Rattus norvegicus Zfp483 (Zinc finger protein 483) [Q99PJ8]

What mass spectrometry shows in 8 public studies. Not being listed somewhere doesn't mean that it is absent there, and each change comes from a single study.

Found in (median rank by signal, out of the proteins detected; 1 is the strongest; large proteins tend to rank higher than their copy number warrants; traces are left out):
• nucleus accumbens | rank 2200 of 5900 (2 studies, 1400 to 3000)
• neurointermediate lobe of pituitary | rank 3200 of 7400 (2 studies, 2800 to 3500)
• frontal cortex | rank 3500 of 6700 (1 study)
• hippocampus | rank 4900 of 8500 (2 studies, 4600 to 5100)
• heart | rank 4500 of 6700 (1 study)